Spermatogenesis- and oogenesis-specific basic helix-loop-helix-containing protein 2 (Sohlh2), Mus musculus

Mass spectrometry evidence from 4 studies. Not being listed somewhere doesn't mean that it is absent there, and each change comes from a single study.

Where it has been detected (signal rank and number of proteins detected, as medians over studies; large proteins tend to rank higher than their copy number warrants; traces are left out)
  embryonic stem cells  no. 4000 of 7200 (2 studies, 3400 to 4600)
  spermatogonia  no. 3800 of 5900 (2 studies, 2600 to 5000)

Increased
  early pachytene vs zygotene spermatocytes, in sorted male germ cells from mouse testis: 3.5x (n=3)